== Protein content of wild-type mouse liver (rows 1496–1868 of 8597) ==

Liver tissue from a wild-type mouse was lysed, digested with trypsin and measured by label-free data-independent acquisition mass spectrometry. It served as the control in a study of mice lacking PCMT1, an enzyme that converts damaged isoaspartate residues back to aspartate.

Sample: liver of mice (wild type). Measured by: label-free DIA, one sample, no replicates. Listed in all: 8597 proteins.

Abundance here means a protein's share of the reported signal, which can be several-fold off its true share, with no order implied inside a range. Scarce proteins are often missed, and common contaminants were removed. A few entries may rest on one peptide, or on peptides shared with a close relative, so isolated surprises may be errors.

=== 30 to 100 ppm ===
symbol,protein name
A1cf,APOBEC1 complementation factor
Abcb7,"Iron-sulfur clusters transporter ABCB7, mitochondrial"
Abcf1,ATP-binding cassette sub-family F member 1
Abhd2,Monoacylglycerol lipase ABHD2
Abracl,Costars family protein ABRACL
Acaca,Acetyl-CoA carboxylase 1
Acot1,Acyl-coenzyme A thioesterase 1
Acot7,Cytosolic acyl coenzyme A thioester hydrolase
Acp2,Lysosomal acid phosphatase
Acss2,"Acetyl-coenzyme A synthetase, cytoplasmic"
Actr3b,Actin-related protein 3B
Adi1,Acireductone dioxygenase
Adrm1,Proteasomal ubiquitin receptor ADRM1
Agt,Angiotensinogen
Ahcyl1,S-adenosylhomocysteine hydrolase-like protein 1
Ak4,"Adenylate kinase 4, mitochondrial"
Akap13,A-kinase anchor protein 13
Akr1b1,Aldo-keto reductase family 1 member B1
Akr1b7,Aldo-keto reductase family 1 member B7
Alcam,CD166 antigen
Aldh16a1,Aldehyde dehydrogenase family 16 member A1
Alyref,THO complex subunit 4
Ankfy1,Rabankyrin-5
Anpep,Aminopeptidase N
Anxa11,Annexin A11
Anxa3,Annexin A3
Aox3,Aldehyde oxidase 3
Ap1m1,AP-1 complex subunit mu-1
Araf,Serine/threonine-protein kinase A-Raf
Arfgap2,ADP-ribosylation factor GTPase-activating protein 2
Arg2,"Arginase-2, mitochondrial"
Arpc3,Actin-related protein 2/3 complex subunit 3
Arpc5l,Actin-related protein 2/3 complex subunit 5-like protein
Arsb,Arylsulfatase B
Aspg,60 kDa lysophospholipase
Atad1,Outer mitochondrial transmembrane helix translocase
Atg3,Ubiquitin-like-conjugating enzyme ATG3
Atl1,Atlastin-1
Atl2,Atlastin-2
Atp1b1,Sodium/potassium-transporting ATPase subunit beta-1
Atp2a1,Sarcoplasmic/endoplasmic reticulum calcium ATPase 1
Atp2a3,Sarcoplasmic/endoplasmic reticulum calcium ATPase 3
Atp6v0d1,V-type proton ATPase subunit d 1
Atp6v1a,V-type proton ATPase catalytic subunit A
Bag6,Large proline-rich protein BAG6
Btf3l4,Transcription factor BTF3 homolog 4
Ca1,Carbonic anhydrase 1
Cab39,Calcium-binding protein 39
Capn2,Calpain-2 catalytic subunit
Capns1,Calpain small subunit 1
Casp6,Caspase-6
Cast,Calpastatin
Cbx3,Chromobox protein homolog 3
Ccdc47,PAT complex subunit CCDC47
Cd1d1,Antigen-presenting glycoprotein CD1d1
Cd47,Leukocyte surface antigen CD47
Cdc37,Hsp90 co-chaperone Cdc37
Cdc42bpb,Serine/threonine-protein kinase MRCK beta
Cdh2,Cadherin-2
Cdkn1c,Cyclin-dependent kinase inhibitor 1C
Cfb,Complement factor B
Chic2,Cysteine-rich hydrophobic domain-containing protein 2
Ckap4,Cytoskeleton-associated protein 4
Clint1,Clathrin interactor 1
Cnn1,Calponin-1
Coa3,"Cytochrome c oxidase assembly factor 3 homolog, mitochondrial"
Coa7,Cytochrome c oxidase assembly factor 7
Col14a1,Collagen alpha-1(XIV) chain
Cops4,COP9 signalosome complex subunit 4
Cops6,COP9 signalosome complex subunit 6
Coq6,"Ubiquinone biosynthesis monooxygenase COQ6, mitochondrial"
Coq8a,"Atypical kinase COQ8A, mitochondrial"
Coro1b,Coronin-1B
Coro1c,Coronin-1C
Cpn2,Carboxypeptidase N subunit 2
Cpne1,Copine-1
Cpne3,Copine-3
Cpsf6,Cleavage and polyadenylation specificity factor subunit 6
Cpt1b,"Carnitine O-palmitoyltransferase 1, muscle isoform"
Crkl,Crk-like protein
Csde1,Cold shock domain-containing protein E1
Csnk2b,Casein kinase II subunit beta
Csrp1,Cysteine and glycine-rich protein 1
Ctsa,Lysosomal protective protein
Cul3,Cullin-3
Cyp2c23,Cytochrome P450 2C44
Cyp2j5,Cytochrome P450 2J5
Czib,CXXC motif containing zinc binding protein
Dap3,Small ribosomal subunit protein mS29
Dcakd,Dephospho-CoA kinase domain-containing protein
Dctn2,Dynactin subunit 2
Dcun1d1,DCN1-like protein 1
Ddx6,Probable ATP-dependent RNA helicase DDX6
Denr,Density-regulated protein
Derl2,Derlin-2
Dglucy,"D-glutamate cyclase, mitochondrial"
Dhrs3,Short-chain dehydrogenase/reductase 3
Dhrs7,Dehydrogenase/reductase SDR family member 7
Dhx15,ATP-dependent RNA helicase DHX15
Dip2a,Disco-interacting protein 2 homolog A
Dnajc11,DnaJ homolog subfamily C member 11
Dsg2,Desmoglein-2
Dusp3,Dual specificity protein phosphatase 3
Ebpl,Emopamil-binding protein-like
Efhd1,EF-hand domain-containing protein D1
Ei24,Etoposide-induced protein 2.4
Eif2a,Eukaryotic translation initiation factor 2A
Eif2s3y,"Eukaryotic translation initiation factor 2 subunit 3, Y-linked"
Eif3j2,Eukaryotic translation initiation factor 3 subunit J-B
Eif4a3,Eukaryotic initiation factor 4A-III
Eif4b,Eukaryotic translation initiation factor 4B
Eif4ebp1,Eukaryotic translation initiation factor 4E-binding protein 1
Eif4g2,Eukaryotic translation initiation factor 4 gamma 2
Eif5b,Eukaryotic translation initiation factor 5B
Eif6,Eukaryotic translation initiation factor 6
Elavl1,ELAV-like protein 1
Elovl2,Very long chain fatty acid elongase 2
Emc1,ER membrane protein complex subunit 1
Epb41,Protein 4.1
Ephb3,Ephrin type-B receptor 3
Erc1,ELKS/Rab6-interacting/CAST family member 1
Erh,Enhancer of rudimentary homolog
Etfrf1,Electron transfer flavoprotein regulatory factor 1
F13a1,Coagulation factor XIII A chain
Fads2,Acyl-CoA 6-desaturase
Fdx1,"Adrenodoxin, mitochondrial"
Flad1,FAD synthase
Flna,Filamin-A
Fmnl2,Formin-like protein 2
Fmo2,Dimethylaniline monooxygenase [N-oxide-forming] 2
Ftl1,Ferritin light chain 1
Fubp1,Far upstream element-binding protein 1
Fxn,"Frataxin, mitochondrial"
G3bp2,Ras GTPase-activating protein-binding protein 2
Gadd45gip1,Large ribosomal subunit protein mL64
Gak,Cyclin-G-associated kinase
Gapvd1,GTPase-activating protein and VPS9 domain-containing protein 1
Gart,Trifunctional purine biosynthetic protein adenosine-3
Gatd1,Glutamine amidotransferase-like class 1 domain-containing protein 1
Gdi1,Rab GDP dissociation inhibitor alpha
Gfus,GDP-L-fucose synthase
Ggct,Gamma-glutamylcyclotransferase
Gmppb,Mannose-1-phosphate guanylyltransferase catalytic subunit beta
Gna11,Guanine nucleotide-binding protein subunit alpha-11
Gorasp2,Golgi reassembly-stacking protein 2
Gpam,"Glycerol-3-phosphate acyltransferase 1, mitochondrial"
Gstm4,Glutathione S-transferase Mu 4
Gstm5,Glutathione S-transferase Mu 5
Gstm7,Glutathione S-transferase Mu 7
Gstt2,Glutathione S-transferase theta-2
H1-1,Histone H1.1
H2ac21,Histone H2A type 2-B
Hebp1,Heme-binding protein 1
Hectd1,E3 ubiquitin-protein ligase HECTD1
Hexb,Beta-hexosaminidase subunit beta
Hmox2,Heme oxygenase 2
Hnrnpa0,Heterogeneous nuclear ribonucleoprotein A0
Hnrnpa1,Heterogeneous nuclear ribonucleoprotein A1
Hpgd,15-hydroxyprostaglandin dehydrogenase [NAD(+)]
Hrg,Histidine-rich glycoprotein
Ier3ip1,Immediate early response 3-interacting protein 1
Ifitm2,Interferon-induced transmembrane protein 2
Ifitm3,Interferon-induced transmembrane protein 3
Igf2bp3,Insulin-like growth factor 2 mRNA-binding protein 3
Ighg1,Ig gamma-1 chain C region secreted form
Ilf2,Interleukin enhancer-binding factor 2
Inhca,Inhibitor of carbonic anhydrase
Inpp1,Inositol polyphosphate 1-phosphatase
Ipo5,Importin-5
Itpa,Inosine triphosphate pyrophosphatase
Itprid2,Protein ITPRID2
Kct2,Keratinocyte-associated transmembrane protein 2
Kdm1a,Lysine-specific histone demethylase 1A
Kif1c,Kinesin-like protein KIF1C
Kpna4,Importin subunit alpha-3
Krt18,"Keratin, type I cytoskeletal 18"
Krt20,"Keratin, type I cytoskeletal 20"
Larp1,La-related protein 1
Ldah,Lipid droplet-associated hydrolase
Lgals1,Galectin-1
Lgmn,Legumain
Lmnb2,Lamin-B2
Lonp2,"Lon protease homolog 2, peroxisomal"
Lrpap1,Alpha-2-macroglobulin receptor-associated protein
Lsm8,U6 snRNA-associated Sm-like protein LSm8
Maip1,"m-AAA protease-interacting protein 1, mitochondrial"
Mal2,Protein MAL2
Man1a1,"Mannosyl-oligosaccharide 1,2-alpha-mannosidase IA"
Man2a1,Alpha-mannosidase 2
Man2b1,Lysosomal alpha-mannosidase
Map2k1,Dual specificity mitogen-activated protein kinase kinase 1
Mapre1,Microtubule-associated protein RP/EB family member 1
Mars1,"Methionine--tRNA ligase, cytoplasmic"
Mbnl1,Muscleblind-like protein 1
Me1,NADP-dependent malic enzyme
Mecr,"Enoyl-[acyl-carrier-protein] reductase, mitochondrial"
Memo1,Protein MEMO1
Metap1,Methionine aminopeptidase 1
Mia2,Melanoma inhibitory activity protein 2
Mindy1,Ubiquitin carboxyl-terminal hydrolase MINDY-1
Mocs2,Molybdopterin synthase catalytic subunit
Mpp1,55 kDa erythrocyte membrane protein
Mrpl14,Large ribosomal subunit protein uL14m
Mrpl18,Large ribosomal subunit protein uL18m
Mrpl51,Large ribosomal subunit protein mL51
Mrps21,Small ribosomal subunit protein bS21m
Mrps23,Small ribosomal subunit protein mS23
Mrps31,Small ribosomal subunit protein mS31
Mrrf,"Ribosome-recycling factor, mitochondrial"
Mtap,S-methyl-5'-thioadenosine phosphorylase
Mtco1,Cytochrome c oxidase subunit 1
Mtfp1,Mitochondrial fission process protein 1
Mthfs,5-formyltetrahydrofolate cyclo-ligase
Mtmr6,"Phosphatidylinositol-3,5-bisphosphate 3-phosphatase MTMR6"
Muc13,Mucin-13
Mvp,Major vault protein
Mydgf,Myeloid-derived growth factor
Myo1b,Unconventional myosin-Ib
Myo1c,Unconventional myosin-Ic
Naga,Alpha-N-acetylgalactosaminidase
Nags,"N-acetylglutamate synthase, mitochondrial"
Napa,Alpha-soluble NSF attachment protein
Nasp,Nuclear autoantigenic sperm protein
Nat2,Arylamine N-acetyltransferase 2
Nat9,Alpha/beta-tubulin-N-acetyltransferase 9
Ncstn,Nicastrin
Ndufb1,NADH dehydrogenase [ubiquinone] 1 beta subcomplex subunit 1
Nedd4,E3 ubiquitin-protein ligase NEDD4
Nfs1,Cysteine desulfurase
Nfu1,"NFU1 iron-sulfur cluster scaffold homolog, mitochondrial"
Nomo1,BOS complex subunit NOMO1
Nr2c2ap,Nuclear receptor 2C2-associated protein
Nr2f6,Nuclear receptor subfamily 2 group F member 6
Nsdhl,"Sterol-4-alpha-carboxylate 3-dehydrogenase, decarboxylating"
Nsun2,RNA cytosine C(5)-methyltransferase NSUN2
Nudt21,Cleavage and polyadenylation specificity factor subunit 5
Ociad1,OCIA domain-containing protein 1
Osbp,Oxysterol-binding protein 1
Osgep,tRNA N6-adenosine threonylcarbamoyltransferase
Otub1,Ubiquitin thioesterase OTUB1
Oxsm,"3-oxoacyl-[acyl-carrier-protein] synthase, mitochondrial"
Oxsr1,Serine/threonine-protein kinase OSR1
Pabpn1,Polyadenylate-binding protein 2
Pafah1b2,Platelet-activating factor acetylhydrolase IB subunit alpha2
Pafah2,"Platelet-activating factor acetylhydrolase 2, cytoplasmic"
Paip1,Polyadenylate-binding protein-interacting protein 1
Pakap,PALM2-AKAP2 fusion protein
Pals2,Protein PALS2
Pcyt1a,Choline-phosphate cytidylyltransferase A
Pcyt1b,Choline-phosphate cytidylyltransferase B
Pdlim5,PDZ and LIM domain protein 5
Pdxdc1,Pyridoxal-dependent decarboxylase domain-containing protein 1
Pdzk1,Na(+)/H(+) exchange regulatory cofactor NHE-RF3
Pex11g,Peroxisomal membrane protein 11C
Pfdn2,Prefoldin subunit 2
Pfkfb4,"6-phosphofructo-2-kinase/fructose-2,6-bisphosphatase 4"
Pgm3,Phosphoacetylglucosamine mutase
Phpt1,14 kDa phosphohistidine phosphatase
Phyhd1,Phytanoyl-CoA dioxygenase domain-containing protein 1
Pir,Pirin
Plin2,Perilipin-2
Plpp3,Phospholipid phosphatase 3
Ppm1a,Protein phosphatase 1A
Ppp1ca,Serine/threonine-protein phosphatase PP1-alpha catalytic subunit
Ppp1r7,Protein phosphatase 1 regulatory subunit 7
Ppp2cb,Serine/threonine-protein phosphatase 2A catalytic subunit beta isoform
Ppp5c,Serine/threonine-protein phosphatase 5
Ppp6c,Serine/threonine-protein phosphatase 6 catalytic subunit
Prkar2a,cAMP-dependent protein kinase type II-alpha regulatory subunit
Prpf8,Pre-mRNA-processing-splicing factor 8
Prpsap1,Phosphoribosyl pyrophosphate synthase-associated protein 1
Prrc1,Protein PRRC1
Psmb2,Proteasome subunit beta type-2
Psmd5,26S proteasome non-ATPase regulatory subunit 5
Psme3ip1,PSME3-interacting protein
Ptma,Prothymosin alpha
Purb,Transcriptional regulator protein Pur-beta
Pxmp4,Peroxisomal membrane protein 4
Pygb,"Glycogen phosphorylase, brain form"
Q9CYS6,Uncharacterized protein C2orf72 homolog
Qars1,Glutamine--tRNA ligase
Rab21,Ras-related protein Rab-21
Rab8a,Ras-related protein Rab-8A
Rad21,Double-strand-break repair protein rad21 homolog
Raly,RNA-binding protein Raly
Rangap1,Ran GTPase-activating protein 1
Rbbp9,Serine hydrolase RBBP9
Rbfox2,RNA binding protein fox-1 homolog 2
Rbm14,RNA-binding protein 14
Rbm3,RNA-binding protein 3
Rhog,Rho-related GTP-binding protein RhoG
Rhot2,Mitochondrial Rho GTPase 2
Rnpep,Aminopeptidase B
Romo1,Reactive oxygen species modulator 1
Rrp15,RRP15-like protein
Rtn4ip1,"NAD(P)H oxidoreductase RTN4IP1, mitochondrial"
RTRAF,"RNA transcription, translation and transport factor protein"
Runx3,Runt-related transcription factor 3
Ruvbl2,RuvB-like 2
Samhd1,Deoxynucleoside triphosphate triphosphohydrolase SAMHD1
Sarnp,SAP domain-containing ribonucleoprotein
Scfd1,Sec1 family domain-containing protein 1
Sec13,Protein SEC13 homolog
Sec23b,Protein transport protein Sec23B
Selenof,Selenoprotein F
Selenoo,"Protein adenylyltransferase SelO, mitochondrial"
Selenop,Selenoprotein P
Selenot,Thioredoxin reductase-like selenoprotein T
Sepsecs,O-phosphoseryl-tRNA(Sec) selenium transferase
Septin4,Septin-4
Serpina3m,Serine protease inhibitor A3M
Serpinf1,Pigment epithelium-derived factor
Sf3a3,Splicing factor 3A subunit 3
Sf3b1,Splicing factor 3B subunit 1
Sf3b6,Splicing factor 3B subunit 6
Shc2,SHC-transforming protein 2
Sirt3,NAD-dependent protein deacetylase sirtuin-3
Slc25a12,"Electrogenic aspartate/glutamate antiporter SLC25A12, mitochondrial"
Slc25a21,Mitochondrial 2-oxodicarboxylate carrier
Slc25a42,Mitochondrial coenzyme A transporter SLC25A42
Slc35a3,UDP-N-acetylglucosamine transporter
Slc38a3,Sodium-coupled neutral amino acid transporter 3
Smim20,Small integral membrane protein 20
Snip1,Smad nuclear-interacting protein 1
Snrnp70,U1 small nuclear ribonucleoprotein 70 kDa
Snrpc,U1 small nuclear ribonucleoprotein C
Snrpd3,Small nuclear ribonucleoprotein Sm D3
Soat1,Sterol O-acyltransferase 1
Son,Protein SON
Srp19,Signal recognition particle 19 kDa protein
Srrm2,Serine/arginine repetitive matrix protein 2
Srsf6,Serine/arginine-rich splicing factor 6
Stat3,Signal transducer and activator of transcription 3
Stim1,Stromal interaction molecule 1
Stoml2,"Stomatin-like protein 2, mitochondrial"
Sub1,Activated RNA polymerase II transcriptional coactivator p15
Svil,Supervillin
Syap1,Synapse-associated protein 1
Synpr,Synaptoporin
Tbl2,Transducin beta-like protein 2
Thoc5,THO complex subunit 5 homolog
Timm8b,Mitochondrial import inner membrane translocase subunit Tim8 B
Tjp1,Tight junction protein 1
Tm9sf4,Transmembrane 9 superfamily member 4
Tma7,Translation machinery-associated protein 7
Tmed5,Transmembrane emp24 domain-containing protein 5
Tmem126a,Transmembrane protein 126A
Tmem254,Transmembrane protein 254
Tmem33,Transmembrane protein 33
Tmpo,"Lamina-associated polypeptide 2, isoforms alpha/zeta"
Tmsb10,Thymosin beta-10
Tnfaip8l1,Tumor necrosis factor alpha-induced protein 8-like protein 1
Tnpo1,Transportin-1
Tomm22,Mitochondrial import receptor subunit TOM22 homolog
Tpk1,Thiamine pyrophosphokinase 1
Tpr,Nucleoprotein TPR
Trim2,Tripartite motif-containing protein 2
Tsc22d3,TSC22 domain family protein 3
Tsfm,"Elongation factor Ts, mitochondrial"
Tubal3,Tubulin alpha chain-like 3
U2af1,Splicing factor U2AF 35 kDa subunit
Ube2m,NEDD8-conjugating enzyme Ubc12
Ublcp1,Ubiquitin-like domain-containing CTD phosphatase 1
Ubqln1,Ubiquilin-1
Uchl3,Ubiquitin carboxyl-terminal hydrolase isozyme L3
Ufsp2,Ufm1-specific protease 2
Umps,Uridine 5'-monophosphate synthase
Vma21,Vacuolar ATPase assembly integral membrane protein Vma21
Vps26a,Vacuolar protein sorting-associated protein 26A
Vps37a,Vacuolar protein sorting-associated protein 37A
Wars1,"Tryptophan--tRNA ligase, cytoplasmic"
Xpnpep3,Xaa-Pro aminopeptidase 3
Ythdf3,YTH domain-containing family protein 3